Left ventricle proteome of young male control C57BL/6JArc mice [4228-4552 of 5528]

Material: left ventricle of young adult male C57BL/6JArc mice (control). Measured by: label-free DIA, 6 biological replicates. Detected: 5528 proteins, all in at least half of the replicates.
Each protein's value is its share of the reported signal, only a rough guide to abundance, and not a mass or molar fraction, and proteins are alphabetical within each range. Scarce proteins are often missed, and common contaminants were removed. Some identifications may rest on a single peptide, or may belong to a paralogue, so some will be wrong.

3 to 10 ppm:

| symbol | accession | protein name |
| --- | --- | --- |
| Abcc3 | B2RX12 | ATP-binding cassette sub-family C member 3 |
| Abr | Q5SSL4 | Active breakpoint cluster region-related protein |
| Accs | A2AIG8 | 1-aminocyclopropane-1-carboxylate synthase-like protein 1 |
| Acp2 | P24638 | Lysosomal acid phosphatase |
| Adpgk | Q8VDL4 | ADP-dependent glucokinase |
| Akap13 | E9Q394 | A-kinase anchor protein 13 |
| Akap9 | Q70FJ1 | A-kinase anchor protein 9 |
| Alox5ap | P30355 | Arachidonate 5-lipoxygenase-activating protein |
| Anapc4 | Q91W96 | Anaphase-promoting complex subunit 4 |
| Angptl2 | Q9R045 | Angiopoietin-related protein 2 |
| Ankrd13a | Q80UP5 | Ankyrin repeat domain-containing protein 13A |
| Ankrd40 | Q5SUE8 | Ankyrin repeat domain-containing protein 40 |
| Aox1 | O54754 | Aldehyde oxidase 1 |
| Ap1s1 | P61967 | AP-1 complex subunit sigma-1A |
| Arap3 | Q8R5G7 | Arf-GAP with Rho-GAP domain, ANK repeat and PH domain-containing protein 3 |
| Arhgap21 | Q6DFV3 | Rho GTPase-activating protein 21 |
| Art4 | Q9CRA0 | Ecto-ADP-ribosyltransferase 4 |
| Atg5 | Q99J83 | Autophagy protein 5 |
| Atg7 | Q9D906 | Ubiquitin-like modifier-activating enzyme ATG7 |
| Bche | Q03311 | Cholinesterase |
| Bin1 | O08539 | Myc box-dependent-interacting protein 1 |
| Bloc1s5 | Q8R015 | Biogenesis of lysosome-related organelles complex 1 subunit 5 |
| Borcs7 | Q9CRC6 | BLOC-1-related complex subunit 7 |
| Bsdc1 | Q80Y55 | BSD domain-containing protein 1 |
| C9 | P06683 | Complement component C9 |
| Calcoco1 | Q8CGU1 | Calcium-binding and coiled-coil domain-containing protein 1 |
| Ccdc88c | Q6VGS5 | Protein Daple |
| Cdc123 | Q8CII2 | Translation initiation factor eIF2 assembly protein |
| Cdc23 | Q8BGZ4 | Cell division cycle protein 23 homolog |
| Cdc42bpa | Q3UU96 | Serine/threonine-protein kinase MRCK alpha |
| Cdc73 | Q8JZM7 | Parafibromin |
| Cert1 | Q9EQG9 | Ceramide transfer protein |
| Ciao2a | Q9DCL2 | Cytosolic iron-sulfur assembly component 2A |
| Clec14a | Q8VCP9 | C-type lectin domain family 14 member A |
| Clip2 | Q9Z0H8 | CAP-Gly domain-containing linker protein 2 |
| Cmtm4 | Q8CJ61 | CKLF-like MARVEL transmembrane domain-containing protein 4 |
| Cnot4 | Q8BT14 | CCR4-NOT transcription complex subunit 4 |
| Cnpy3 | Q9DAU1 | Protein canopy homolog 3 |
| Cog2 | Q921L5 | Conserved oligomeric Golgi complex subunit 2 |
| Commd2 | Q8BXC6 | COMM domain-containing protein 2 |
| Commd7 | Q8BG94 | COMM domain-containing protein 7 |
| Cops7b | Q8BV13 | COP9 signalosome complex subunit 7b |
| Cpb2 | Q9JHH6 | Carboxypeptidase B2 |
| Cpsf1 | Q9EPU4 | Cleavage and polyadenylation specificity factor subunit 1 |
| Crls1 | Q80ZM8 | Cardiolipin synthase (CMP-forming) |
| Csk | P41241 | Tyrosine-protein kinase CSK |
| Cstf3 | Q99LI7 | Cleavage stimulation factor subunit 3 |
| Ctdsp1 | P58466 | Carboxy-terminal domain RNA polymerase II polypeptide A small phosphatase 1 |
| Ctr9 | Q62018 | RNA polymerase-associated protein CTR9 homolog |
| Cyp26a1 | O55127 | Cytochrome P450 26A1 |
| Ddx18 | Q8K363 | ATP-dependent RNA helicase DDX18 |
| Ddx28 | Q9CWT6 | Probable ATP-dependent RNA helicase DDX28 |
| Ddx39a | Q8VDW0 | ATP-dependent RNA helicase DDX39A |
| Dgkz | Q80UP3 | Diacylglycerol kinase zeta |
| Dlgap4 | B1AZP2 | Disks large-associated protein 4 |
| Dmac2 | Q9D7K5 | Distal membrane-arm assembly complex protein 2 |
| Dpagt1 | P42867 | UDP-N-acetylglucosamine--dolichyl-phosphate N-acetylglucosaminephosphotransferase |
| Dph2 | Q9CR25 | 2-(3-amino-3-carboxypropyl)histidine synthase subunit 2 |
| Dym | Q8CHY3 | Dymeclin |
| Dynlt1 | P51807 | Dynein light chain Tctex-type 1 |
| Dyrk1a | Q61214 | Dual specificity tyrosine-phosphorylation-regulated kinase 1A |
| Eif2ak2 | Q03963 | Interferon-induced, double-stranded RNA-activated protein kinase |
| Elmo2 | Q8BHL5 | Engulfment and cell motility protein 2 |
| Emc9 | Q9DB76 | ER membrane protein complex subunit 9 |
| Entpd5 | Q9WUZ9 | Ectonucleoside triphosphate diphosphohydrolase 5 |
| Eral1 | Q9CZU4 | GTPase Era, mitochondrial |
| Ergic3 | Q9CQE7 | Endoplasmic reticulum-Golgi intermediate compartment protein 3 |
| Exog | Q8C163 | Nuclease EXOG, mitochondrial |
| Exosc2 | Q8VBV3 | Exosome complex component RRP4 |
| Exosc3 | Q7TQK4 | Exosome complex component RRP40 |
| Exosc5 | Q9CRA8 | Exosome complex component RRP46 |
| Exosc9 | Q9JHI7 | Exosome complex component RRP45 |
| Extl2 | Q9ES89 | Exostosin-like 2 |
| Fbxl22 | Q8C7B6 | F-box and leucine-rich protein 22 |
| Fbxo30 | Q8BJL1 | F-box only protein 30 |
| Fcer1g | P20491 | High affinity immunoglobulin epsilon receptor subunit gamma |
| Fhip1a | Q505K2 | FHF complex subunit HOOK-interacting protein 1A |
| Fkbp15 | Q6P9Q6 | FK506-binding protein 15 |
| Fmod | P50608 | Fibromodulin |
| Fnbp1l | Q8K012 | Formin-binding protein 1-like |
| Fntb | Q8K2I1 | Protein farnesyltransferase subunit beta |
| Focad | A2AKG8 | Focadhesin |
| Frmd8 | Q3UFK8 | FERM domain-containing protein 8 |
| Fsd1l | Q8BYN5 | FSD1-like protein |
| Ganc | Q8BVW0 | Neutral alpha-glucosidase C |
| Gata4 | Q08369 | Transcription factor GATA-4 |
| Gck | P52792 | Hexokinase-4 |
| Ghdc | Q99J23 | GH3 domain-containing protein |
| Gigyf1 | Q99MR1 | GRB10-interacting GYF protein 1 |
| Gipc3 | Q8R5M0 | PDZ domain-containing protein GIPC3 |
| Git2 | Q9JLQ2 | ARF GTPase-activating protein GIT2 |
| Glipr2 | Q9CYL5 | Golgi-associated plant pathogenesis-related protein 1 |
| Gmds | Q8K0C9 | GDP-mannose 4,6 dehydratase |
| Golga2 | Q921M4 | Golgin subfamily A member 2 |
| Gpc4 | P51655 | Glypican-4 |
| Grb10 | Q60760 | Growth factor receptor-bound protein 10 |
| Gspt2 | Q149F3 | Eukaryotic peptide chain release factor GTP-binding subunit ERF3B |
| Gtpbp3 | Q923K4 | 5-taurinomethyluridine-[tRNA] synthase subunit GTPB3, mitochondrial |
| Gypc | Q78HU7 | Glycophorin-C |
| H2-Aa | P14434 | H-2 class II histocompatibility antigen, A-B alpha chain |
| Hbb-bh1 | P04444 | Hemoglobin subunit beta-H1 |
| Hectd3 | Q3U487 | E3 ubiquitin-protein ligase HECTD3 |
| Hfe | P70387 | Hereditary hemochromatosis protein homolog |
| Hgsnat | Q3UDW8 | Heparan-alpha-glucosaminide N-acetyltransferase |
| Higd1b | Q99JY6 | HIG1 domain family member 1B |
| Hpd | P49429 | 4-hydroxyphenylpyruvate dioxygenase |
| Hpdl | Q8K248 | 4-hydroxyphenylpyruvate dioxygenase-like protein |
| Hspa14 | Q99M31 | Heat shock 70 kDa protein 14 |
| Htt | P42859 | Huntingtin |
| Icmt | Q9EQK7 | Protein-S-isoprenylcysteine O-methyltransferase |
| Ighv3-6 | P18531 | Ig heavy chain V region 3-6 |
| Ik | Q9Z1M8 | Protein Red |
| Ikbkb | O88351 | Inhibitor of nuclear factor kappa-B kinase subunit beta |
| Immp1l | Q9CQU8 | Mitochondrial inner membrane protease subunit 1 |
| Inpp4b | Q6P1Y8 | Type II inositol 3,4-bisphosphate 4-phosphatase |
| Iqgap2 | Q3UQ44 | Ras GTPase-activating-like protein IQGAP2 |
| Irak1 | Q62406 | Interleukin-1 receptor-associated kinase 1 |
| Irf2bpl | Q8K3X4 | Probable E3 ubiquitin-protein ligase IRF2BPL |
| Irf3 | P70671 | Interferon regulatory factor 3 |
| Islr | Q6GU68 | Immunoglobulin superfamily containing leucine-rich repeat protein |
| Itch | Q8C863 | E3 ubiquitin-protein ligase Itchy |
| Itga2b | Q9QUM0 | Integrin alpha-IIb |
| Itgb5 | O70309 | Integrin beta-5 |
| Kif2a | P28740 | Kinesin-like protein KIF2A |
| Kptn | Q8VCX6 | KICSTOR complex protein kaptin |
| Krtcap2 | Q5RL79 | Dolichyl-diphosphooligosaccharide--protein glycosyltransferase subunit KCP2 |
| Kti12 | Q9D1R2 | Protein KTI12 homolog |
| L1cam | P11627 | Neural cell adhesion molecule L1 |
| Lamtor4 | Q8CF66 | Ragulator complex protein LAMTOR4 |
| Lemd3 | Q9WU40 | Inner nuclear membrane protein Man1 |
| Lgals8 | Q9JL15 | Galectin-8 |
| Lmbrd1 | Q8K0B2 | Lysosomal cobalamin transport escort protein LMBD1 |
| Lmtk2 | Q3TYD6 | Serine/threonine-protein kinase LMTK2 |
| Lrrc14b | Q3UJB3 | Leucine-rich repeat-containing protein 14B |
| Lrrfip1 | Q3UZ39 | Leucine-rich repeat flightless-interacting protein 1 |
| Lsm14b | Q8CGC4 | Protein LSM14 homolog B |
| Man2b1 | O09159 | Lysosomal alpha-mannosidase |
| Map1lc3b | Q9CQV6 | Microtubule-associated protein 1 light chain 3 beta |
| Map3k4 | O08648 | Mitogen-activated protein kinase kinase kinase 4 |
| Mat1a | Q91X83 | S-adenosylmethionine synthase isoform type-1 |
| Mcfd2 | Q8K5B2 | Multiple coagulation factor deficiency protein 2 homolog |
| Mettl15 | Q9DCL4 | 12S rRNA N(4)-cytidine methyltransferase METTL15 |
| Mfap5 | Q9QZJ6 | Microfibrillar-associated protein 5 |
| Mfsd10 | Q9D2V8 | Major facilitator superfamily domain-containing protein 10 |
| Mical2 | Q8BML1 | [F-actin]-monooxygenase MICAL2 |
| Mief2 | Q5NCS9 | Mitochondrial dynamics protein MID49 |
| Mink1 | Q9JM52 | Misshapen-like kinase 1 |
| Mknk1 | O08605 | MAP kinase-interacting serine/threonine-protein kinase 1 |
| Mov10 | P23249 | Putative helicase MOV-10 |
| Mre11 | Q61216 | Double-strand break repair protein MRE11 |
| Mrto4 | Q9D0I8 | mRNA turnover protein 4 homolog |
| Msrb1 | Q9JLC3 | Methionine-R-sulfoxide reductase B1 |
| Mtmr2 | Q9Z2D1 | Phosphatidylinositol-3,5-bisphosphate 3-phosphatase MTMR2 |
| Mtrex | Q9CZU3 | Exosome RNA helicase MTR4 |
| Mtrf1 | Q8K126 | Peptide chain release factor 1, mitochondrial |
| Mtrfr | Q80VP5 | Mitochondrial translation release factor in rescue |
| Mttp | O08601 | Microsomal triglyceride transfer protein large subunit |
| Mvk | Q9R008 | Mevalonate kinase |
| Ndrg3 | Q9QYF9 | Protein NDRG3 |
| Ndufa4l2 | Q4FZG9 | NADH dehydrogenase [ubiquinone] 1 alpha subcomplex subunit 4-like 2 |
| Nedd1 | P33215 | Protein NEDD1 |
| Nek3 | Q9R0A5 | Serine/threonine-protein kinase Nek3 |
| Nemf | Q8CCP0 | Ribosome quality control complex subunit NEMF |
| Nfkb1 | P25799 | Nuclear factor NF-kappa-B p105 subunit |
| Nmnat1 | Q9EPA7 | Nicotinamide/nicotinic acid mononucleotide adenylyltransferase 1 |
| Noct | O35710 | Nocturnin |
| Npl | Q9DCJ9 | N-acetylneuraminate lyase |
| Nr2f6 | P43136 | Nuclear receptor subfamily 2 group F member 6 |
| Nrip2 | Q9JHR9 | Nuclear receptor-interacting protein 2 |
| Ntpcr | Q9CQA9 | Cancer-related nucleoside-triphosphatase homolog |
| Nudcd1 | Q6PIP5 | NudC domain-containing protein 1 |
| Nup107 | Q8BH74 | Nuclear pore complex protein Nup107 |
| Nup62 | Q63850 | Nuclear pore glycoprotein p62 |
| Nup88 | Q8CEC0 | Nuclear pore complex protein Nup88 |
| Ormdl3 | Q9CPZ6 | ORM1-like protein 3 |
| Osbpl2 | Q8BX94 | Oxysterol-binding protein-related protein 2 |
| P01806 | P01806 | Ig heavy chain V region 441 |
| Pafah1b3 | Q61205 | Platelet-activating factor acetylhydrolase IB subunit alpha1 |
| Pank1 | Q8K4K6 | Pantothenate kinase 1 |
| Papss2 | O88428 | Bifunctional 3'-phosphoadenosine 5'-phosphosulfate synthase 2 |
| Parp9 | Q8CAS9 | Protein mono-ADP-ribosyltransferase PARP9 |
| Pex5 | O09012 | Peroxisomal targeting signal 1 receptor |
| Pex6 | Q99LC9 | Peroxisomal ATPase PEX6 |
| Pfdn6 | Q03958 | Prefoldin subunit 6 |
| Pgm2l1 | Q8CAA7 | Glucose 1,6-bisphosphate synthase |
| Phf5a | P83870 | PHD finger-like domain-containing protein 5A |
| Phospho2 | Q9D9M5 | Pyridoxal phosphate phosphatase PHOSPHO2 |
| Pigu | Q8K358 | GPI-anchor transamidase component PIGU |
| Pik3c3 | Q6PF93 | Phosphatidylinositol 3-kinase catalytic subunit type 3 |
| Pik3ca | P42337 | Phosphatidylinositol 4,5-bisphosphate 3-kinase catalytic subunit alpha isoform |
| Pitpnm2 | Q6ZPQ6 | Membrane-associated phosphatidylinositol transfer protein 2 |
| Plekha1 | Q8BUL6 | Pleckstrin homology domain-containing family A member 1 |
| Plekhf1 | Q3TB82 | Pleckstrin homology domain-containing family F member 1 |
| Plekho2 | Q8K124 | Pleckstrin homology domain-containing family O member 2 |
| Plxnb1 | Q8CJH3 | Plexin-B1 |
| Pnn | O35691 | Pinin |
| Poglut2 | Q9JHP7 | Protein O-glucosyltransferase 2 |
| Polr2d | Q9D7M8 | DNA-directed RNA polymerase II subunit RPB4 |
| Polr2g | P62488 | DNA-directed RNA polymerase II subunit RPB7 |
| Polrmt | Q8BKF1 | DNA-directed RNA polymerase, mitochondrial |
| Pomgnt2 | Q8BW41 | Protein O-linked-mannose beta-1,4-N-acetylglucosaminyltransferase 2 |
| Ppfia2 | Q8BSS9 | Liprin-alpha-2 |
| Ppp1r11 | Q8K1L5 | E3 ubiquitin-protein ligase PPP1R11 |
| Prcp | Q7TMR0 | Lysosomal Pro-X carboxypeptidase |
| Prkcd | P28867 | Protein kinase C delta type |
| Prkd2 | Q8BZ03 | Serine/threonine-protein kinase D2 |
| Prorp | Q8JZY4 | Mitochondrial ribonuclease P catalytic subunit |
| Prpf3 | Q922U1 | U4/U6 small nuclear ribonucleoprotein Prp3 |
| Prpf31 | Q8CCF0 | U4/U6 small nuclear ribonucleoprotein Prp31 |
| Ptpn12 | P35831 | Tyrosine-protein phosphatase non-receptor type 12 |
| Ptpn9 | O35239 | Tyrosine-protein phosphatase non-receptor type 9 |
| Pycr2 | Q922Q4 | Pyrroline-5-carboxylate reductase 2 |
| Qrich1 | Q3UA37 | Transcriptional regulator QRICH1 |
| Qtrt2 | B8ZXI1 | Queuine tRNA-ribosyltransferase accessory subunit 2 |
| Rabep2 | Q91WG2 | Rab GTPase-binding effector protein 2 |
| Rabgap1l | A6H6A9 | Rab GTPase-activating protein 1-like |
| Ralgapa2 | A3KGS3 | Ral GTPase-activating protein subunit alpha-2 |
| Raver1 | Q9CW46 | Ribonucleoprotein PTB-binding 1 |
| Rbfa | Q6P3B9 | Putative ribosome-binding factor A, mitochondrial |
| Rbm15 | Q0VBL3 | RNA-binding protein 15 |
| Rcn3 | Q8BH97 | Reticulocalbin-3 |
| Retsat | Q64FW2 | All-trans-retinol 13,14-reductase |
| Rmdn2 | Q8BSE0 | Regulator of microtubule dynamics protein 2 |
| Rnf181 | Q9CY62 | E3 ubiquitin-protein ligase RNF181 |
| Rnf20 | Q5DTM8 | E3 ubiquitin-protein ligase BRE1A |
| Rnf31 | Q924T7 | E3 ubiquitin-protein ligase RNF31 |
| Rnmt | Q9D0L8 | mRNA cap guanine-N(7) methyltransferase |
| Rufy3 | Q9D394 | Protein RUFY3 |
| Rxrg | P28705 | Retinoic acid receptor RXR-gamma |
| Sema7a | Q9QUR8 | Semaphorin-7A |
| Serinc3 | Q9QZI9 | Serine incorporator 3 |
| Sesn1 | P58006 | Sestrin-1 |
| Sh2b1 | Q91ZM2 | SH2B adapter protein 1 |
| She | Q8BSD5 | SH2 domain-containing adapter protein E |
| Shq1 | Q7TMX5 | Protein SHQ1 homolog |
| Siae | P70665 | Sialate O-acetylesterase |
| Sigirr | Q9JLZ8 | Single Ig IL-1-related receptor |
| Skic2 | Q6NZR5 | Superkiller complex protein 2 |
| Slc22a3 | Q9WTW5 | Solute carrier family 22 member 3 |
| Slc25a19 | Q9DAM5 | Mitochondrial thiamine pyrophosphate carrier |
| Slc25a25 | A2ASZ8 | Mitochondrial adenyl nucleotide antiporter SLC25A25 |
| Slc41a3 | Q921R8 | Solute carrier family 41 member 3 |
| Slc44a1 | Q6X893 | Choline transporter-like protein 1 |
| Slc9a1 | Q61165 | Sodium/hydrogen exchanger 1 |
| Smad4 | P97471 | Mothers against decapentaplegic homolog 4 |
| Smarcd3 | Q6P9Z1 | SWI/SNF-related matrix-associated actin-dependent regulator of chromatin subfamily D member 3 |
| Smco1 | Q8CEZ1 | Single-pass membrane and coiled-coil domain-containing protein 1 |
| Smug1 | Q6P5C5 | Single-strand selective monofunctional uracil DNA glycosylase |
| Snrk | Q8VDU5 | SNF-related serine/threonine-protein kinase |
| Spast | Q9QYY8 | Spastin |
| Spg21 | Q9CQC8 | Maspardin |
| Spryd7 | Q3TFQ1 | SPRY domain-containing protein 7 |
| Stab1 | Q8R4Y4 | Stabilin-1 |
| Stk11 | Q9WTK7 | Serine/threonine-protein kinase STK11 |
| Stx16 | Q8BVI5 | Syntaxin-16 |
| Sult1a1 | P52840 | Sulfotransferase 1A1 |
| Susd2 | Q9DBX3 | Sushi domain-containing protein 2 |
| Swap70 | Q6A028 | Switch-associated protein 70 |
| Sympk | Q80X82 | Symplekin |
| Synm | Q70IV5 | Synemin |
| Szrd1 | Q6NXN1 | SUZ RNA-binding domain-containing |
| Taok1 | Q5F2E8 | Serine/threonine-protein kinase TAO1 |
| Tap1 | P21958 | Antigen peptide transporter 1 |
| Tbc1d10b | Q8BHL3 | TBC1 domain family member 10B |
| Tbc1d22a | Q8R5A6 | TBC1 domain family member 22A |
| Tbl1xr1 | Q8BHJ5 | F-box-like/WD repeat-containing protein TBL1XR1 |
| Tcn2 | O88968 | Transcobalamin-2 |
| Tm4sf1 | Q64302 | Transmembrane 4 L6 family member 1 |
| Tm9sf1 | Q9DBU0 | Transmembrane 9 superfamily member 1 |
| Tmcc1 | Q69ZZ6 | Transmembrane and coiled-coil domains protein 1 |
| Tmcc3 | Q8R310 | Transmembrane and coiled-coil domain protein 3 |
| Tmem53 | Q9D0Z3 | Transmembrane protein 53 |
| Tmem63a | Q91YT8 | Mechanosensitive cation channel TMEM63A |
| Tmem87a | Q8BXN9 | Transmembrane protein 87A |
| Tmem9b | Q9JJR8 | Transmembrane protein 9B |
| Trmt1 | Q3TX08 | tRNA (guanine(26)-N(2))-dimethyltransferase |
| Tsr2 | Q8C8T8 | Pre-rRNA-processing protein TSR2 homolog |
| Ttc27 | Q8CD92 | Tetratricopeptide repeat protein 27 |
| Tubb2b | Q9CWF2 | Tubulin beta-2B chain |
| Tubb4a | Q9D6F9 | Tubulin beta-4A chain |
| Txlna | Q6PAM1 | Alpha-taxilin |
| Txnrd3 | Q99MD6 | Thioredoxin reductase 3 |
| Uaca | Q8CGB3 | Uveal autoantigen with coiled-coil domains and ankyrin repeats |
| Ubap1 | Q8BH48 | Ubiquitin-associated protein 1 |
| Ube2d2b | Q6ZWY6 | Ubiquitin-conjugating enzyme E2 D2B |
| Ube2j1 | Q9JJZ4 | Ubiquitin-conjugating enzyme E2 J1 |
| Ube4b | Q9ES00 | Ubiquitin conjugation factor E4 B |
| Ubl7 | Q91W67 | Ubiquitin-like protein 7 |
| Ubr2 | Q6WKZ8 | E3 ubiquitin-protein ligase UBR2 |
| Umps | P13439 | Uridine 5'-monophosphate synthase |
| Unc119b | Q8C4B4 | Protein unc-119 homolog B |
| Upf2 | A2AT37 | Regulator of nonsense transcripts 2 |
| Uprt | B1AVZ0 | Uracil phosphoribosyltransferase homolog |
| Usp2 | O88623 | Ubiquitin carboxyl-terminal hydrolase 2 |
| Vac14 | Q80WQ2 | Protein VAC14 homolog |
| Vcpip1 | Q8CDG3 | Deubiquitinating protein VCPIP1 |
| Vps52 | Q8C754 | Vacuolar protein sorting-associated protein 52 homolog |
| Wdr45b | Q9CR39 | WD repeat domain phosphoinositide-interacting protein 3 |
| Wdr7 | Q920I9 | WD repeat-containing protein 7 |
| Zbtb20 | Q8K0L9 | Zinc finger and BTB domain-containing protein 20 |
| Zc3h15 | Q3TIV5 | Zinc finger CCCH domain-containing protein 15 |
| Zc3hav1 | Q3UPF5 | Zinc finger CCCH-type antiviral protein 1 |
| Zfyve1 | Q810J8 | Zinc finger FYVE domain-containing protein 1 |
| Znf330 | Q922H9 | Zinc finger protein 330 |
| Zyg11b | Q3UFS0 | Protein zyg-11 homolog B |

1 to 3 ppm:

| gene | accession | protein |
| --- | --- | --- |
| Arhgef17 | Q80U35 | Rho guanine nucleotide exchange factor 17 |
| Brd3 | Q8K2F0 | Bromodomain-containing protein 3 |
| Cbx5 | Q61686 | Chromobox protein homolog 5 |
| Cmtr1 | Q9DBC3 | Cap-specific mRNA (nucleoside-2'-O-)-methyltransferase 1 |
| Cyp51a1 | Q8K0C4 | Lanosterol 14-alpha demethylase |
| Dcaf5 | Q80T85 | DDB1- and CUL4-associated factor 5 |
| Dph7 | Q9CYU6 | Diphthine methyltransferase |
| Ece1 | Q4PZA2 | Endothelin-converting enzyme 1 |
| Ggact | Q923B0 | Gamma-glutamylaminecyclotransferase |
| Lsm14a | Q8K2F8 | Protein LSM14 homolog A |
| Mbd2 | Q9Z2E1 | Methyl-CpG-binding domain protein 2 |
| Ncbp1 | Q3UYV9 | Nuclear cap-binding protein subunit 1 |
| Rabgef1 | Q9JM13 | Rab5 GDP/GTP exchange factor |
| Rbck1 | Q9WUB0 | RanBP-type and C3HC4-type zinc finger-containing protein 1 |
| Rbks | Q8R1Q9 | Ribokinase |
| Sft2d3 | Q9CSV6 | Vesicle transport protein SFT2C |
| Snx4 | Q91YJ2 | Sorting nexin-4 |
| Tap2 | P36371 | Antigen peptide transporter 2 |
| Trub2 | Q91WG3 | Pseudouridylate synthase TRUB2, mitochondrial |
| Vamp7 | P70280 | Vesicle-associated membrane protein 7 |